# Small molecules identified in municipal sewage sludge, March to June 2020

Sewage sludge was sampled daily and weekly at a municipal wastewater treatment plant from March to June 2020, during the early COVID-19 pandemic, and its small molecules were profiled by liquid chromatography with tandem mass spectrometry. Sludge pools what a community excretes and discards, including food components, medicines and personal-care products, together with molecules made or broken down by the microbes that live in it.

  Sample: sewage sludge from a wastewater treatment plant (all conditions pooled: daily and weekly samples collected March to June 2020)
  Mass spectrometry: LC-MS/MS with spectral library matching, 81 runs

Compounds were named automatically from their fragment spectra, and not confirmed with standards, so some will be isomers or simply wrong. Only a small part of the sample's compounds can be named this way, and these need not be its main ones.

molecule,runs identified in
Glutamic acid,35/81
Methionine,35/81
N-Acetylmuramic acid,35/81
Piperolein B,35/81
Proline,35/81
pyroGlu-Pro,35/81
Citrulline,34/81
Pantothenic acid,34/81
Piperine,34/81
Tyrosyl-proline,34/81
Tyrosine,33/81
Thr-Pro,31/81
Glycyl-phenylalanine,30/81
N-Acetylphenylalanine,30/81
Urocanic acid,30/81
4-Guanidinobutanoic acid,28/81
Indole-3-carboxylic acid,28/81
Uracil,26/81
Valylproline,25/81
Thr-Phe,24/81
Arginine,20/81
Riboflavin,20/81
Threohydrobupropion,20/81
Gabapentin,19/81
Aspartic acid,17/81
Gly-Tyr,15/81
2-Hydroxyibuprofen,13/81
Bisdemethoxycurcumin,13/81
Ergothioneine,12/81
Pipernonaline,12/81
Hydroxychloroquine,11/81
Lumichrome,10/81
Trp-Gly,9/81
Octocrylene,8/81
gamma-Glutamylmethionine,7/81
N-Acetylputrescine,7/81
Val-Glu,7/81
Val-Pro-Pro,7/81
Val-Tyr,7/81
Methionine sulfoxide,6/81
Cinnamic acid,5/81
Glu-Tyr,5/81
Gly-Met,5/81

Free amino acids and many short proline-containing dipeptides are common, as expected from protein breakdown, and N-acetylmuramic acid is a building block of bacterial cell walls. Other matches trace human sources, including the black-pepper alkaloids piperine and piperolein B, drug metabolites such as threohydrobupropion and 2-hydroxyibuprofen, the drugs gabapentin and hydroxychloroquine, and the sunscreen filter octocrylene. These are library matches, so isomers such as dipeptides with the same residues in reverse order may not be told apart.